Trypanosoma cruzi Uncharacterized protein (Tc00.1047053508739.90) [Q4DNH1]

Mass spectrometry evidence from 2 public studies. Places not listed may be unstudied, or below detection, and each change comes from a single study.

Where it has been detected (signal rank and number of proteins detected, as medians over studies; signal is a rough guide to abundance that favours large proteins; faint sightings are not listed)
* cultured cells	rank 430 of 1900 (1 study)
* epimastigotes	rank 890 of 7500 (1 study)
* cultured cells	rank 500 of 1900 (1 study)
* trypomastigotes	rank 880 of 3400 (1 study)